Title: ssq-4 (Sperm-Specific family, class Q) in Caenorhabditis elegans [Q23062]

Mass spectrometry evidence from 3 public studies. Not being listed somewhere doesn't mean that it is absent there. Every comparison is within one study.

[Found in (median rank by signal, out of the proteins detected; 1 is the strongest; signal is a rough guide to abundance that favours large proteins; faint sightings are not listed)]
- whole body [#1900 of 3300 (2 studies, 1000 to 2900)]

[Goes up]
- whole adult C. elegans worms | daf-2(e1370) vs wild type, both at day 15 of adulthood | quantified only in daf-2 day 15 (n=4)
- whole adult Caenorhabditis elegans worms fed E. coli HT115 | adult day 12 vs adult day 2, both control RNAi | 3.9x (n=5)

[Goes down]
- whole adult C. elegans worms | day 15 vs day 1 of adulthood, wild type | quantified only in WT day 1 (n=4)
- whole adult Caenorhabditis elegans worms fed E. coli HT115 | tif-1A RNAi vs control RNAi at adult day 12 | 6.3x (n=5)